3-Methoxytyrosine

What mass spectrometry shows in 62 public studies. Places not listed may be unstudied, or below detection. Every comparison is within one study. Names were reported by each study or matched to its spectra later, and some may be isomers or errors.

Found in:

blood plasma (Homo sapiens) [18 studies]
blood serum (Homo sapiens) [11 studies]
urine (Homo sapiens) [6 studies]
blood plasma (Mus musculus) [6 studies]
blood serum (Mus musculus) [3 studies]
blood plasma (Rattus norvegicus) [3 studies]
blood (Homo sapiens) [2 studies]
feces (Homo sapiens) [2 studies]
right ventricle (Rattus norvegicus) [2 studies]
whole animal (Aphaenogaster picea) [1 study]
skeletal muscle (Bos taurus) [1 study]
L1 larva (Caenorhabditis elegans) [1 study]
larva (Danio rerio) [1 study]
blood serum (Homo sapiens with Plasmodium falciparum) [1 study]
liver (Homo sapiens) [1 study]
cerebrospinal fluid (Homo sapiens) [1 study]
cerebellum (Homo sapiens) [1 study]
blood plasma (Mus musculus with Plasmodium chabaudi) [1 study]
hypothalamus neurons (Mus musculus) [1 study]
lung tumor-derived cell lines (Mus musculus) [1 study]
amniotic fluid (Rattus norvegicus) [1 study]
hippocampus (Rattus norvegicus) [1 study]
blood plasma (Tamiasciurus hudsonicus) [1 study]
flag leaf (Triticum aestivum) [1 study]

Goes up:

Friedreich's ataxia patients vs healthy controls, in blood plasma of human adults: 1.5-fold (n=26)
high temperature vs control temperature, 10 days, in flag leaves of stay-green bread wheat genotype: 2.2-fold (n=6)
grass-fed (pasture-finished) vs grain-fed, in longissimus dorsi muscle (ribeye) of Black Angus cattle: 2.5-fold (n=8)

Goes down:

low-dose glucagon infusion 71 h vs before infusion, in blood plasma of healthy adults with overweight or obesity: 1.6-fold (n=11)
high-dose glucagon infusion 71 h vs before infusion, in blood plasma of healthy adults with overweight or obesity: 2.3-fold (n=10)
low-dose glucagon vs placebo, both at 71 h of infusion, in blood plasma of healthy adults with overweight or obesity: 1.8-fold (n=10)
high-dose glucagon vs placebo, both at 71 h of infusion, in blood plasma of healthy adults with overweight or obesity: 2.8-fold (n=10)
STZ plus high-fat diet (STAM) vs control at 7 weeks of age, in serum of male C57BL/6 STAM-model mice at 7 weeks of age: 2.4-fold (n=5)
pasture-finished vs grain-finished, in cooked pectoralis profundus muscle of Black Angus cattle: 1.8-fold (n=18)